Arabidopsis thaliana BGLU26 Beta-glucosidase 26, peroxisomal [O64883]

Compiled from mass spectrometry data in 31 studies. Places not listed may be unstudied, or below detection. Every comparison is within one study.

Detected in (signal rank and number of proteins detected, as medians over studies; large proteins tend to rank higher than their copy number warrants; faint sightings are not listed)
- leaf epidermis | no. 990 of 3700 (1 study)
- leaf epidermis (Arabidopsis thaliana with Fusarium graminearum) | no. 1100 of 3600 (1 study)
- root | no. 1900 of 6200 (4 studies, 1300 to 4000)
- seedling | no. 2000 of 5400 (9 studies, middle half 1900 to 2600)
- whole plant | no. 2100 of 4600 (5 studies, 1600 to 2600)
- rosette | no. 2100 of 3800 (3 studies, 1500 to 3100)
- shoot | no. 2300 of 4100 (4 studies, 2000 to 2600)
- leaf | no. 2000 of 3000 (4 studies, 1700 to 2200)

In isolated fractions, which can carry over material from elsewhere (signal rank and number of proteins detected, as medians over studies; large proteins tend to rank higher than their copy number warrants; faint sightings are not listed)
- hypocotyl, cytosol | no. 700 of 2900 (1 study)

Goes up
- rosette leaves of hydroponically grown Arabidopsis thaliana Col-0 plants | iron deficiency vs control | 2-fold (n=4)
- 10-day-old Arabidopsis thaliana Col-0 seedlings grown in liquid culture | flg22 (16 h) vs untreated | 1.8-fold (n=3)
- 6-day-old Arabidopsis thaliana gun1-102 mutant seedlings | lincomycin vs untreated, in gun1-102 mutant | 4.4-fold (n=3)
- whole Arabidopsis thaliana plants | var1-1 mutant vs wild type, under cold stress at 12 °C | 1.8-fold (n=3)
- Arabidopsis thaliana Col-0 plants | nitrogen starvation vs control with nitrogen | 1.9-fold (n=4)
- Arabidopsis thaliana plants | nitrogen starvation vs control with nitrogen, in atg5 knockout | 2.2-fold (n=4)
- Arabidopsis thaliana plants | nitrogen starvation vs control with nitrogen, in atg7 knockout | 2.1-fold (n=4)
- Arabidopsis thaliana plants | nitrogen starvation vs control with nitrogen, in atg8 nine-gene mutant | 2.1-fold (n=4)

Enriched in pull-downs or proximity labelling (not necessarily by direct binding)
- GFP-trap pull-downs from rosette leaves of Arabidopsis thaliana 6 h after Pf0-1 avrRps4 infiltration | YFP-PAD4 pull-down vs YFP alone | 4-fold (n=4)
- GFP-trap pull-downs from rosette leaves of Arabidopsis thaliana 6 h after Pf0-1 avrRps4 infiltration | SAG101-YFP pull-down vs YFP alone | 2.3-fold (n=4)
- streptavidin pull-downs of biotinylated proteins from 4-day-old Arabidopsis thaliana seedlings | PNET1-TurboID pull-down vs wild type | quantified only in PNET1-TurboID (n=2)